## Rattus norvegicus Ighg Ighg protein [P20759]

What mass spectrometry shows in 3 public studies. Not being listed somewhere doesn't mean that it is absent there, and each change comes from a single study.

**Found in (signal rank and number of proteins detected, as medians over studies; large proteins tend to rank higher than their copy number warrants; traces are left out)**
• cerebrospinal fluid: no. 70 of 480 (1 study)
• cochlea: no. 390 of 2000 (1 study)
• heart left ventricle: no. 2300 of 3300 (1 study)

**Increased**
• 4 h after 13.5 min ischemia-reperfusion vs early time point, without preconditioning, in left ventricular myocardium of adult male Sprague-Dawley rats: 2.1x (n=8)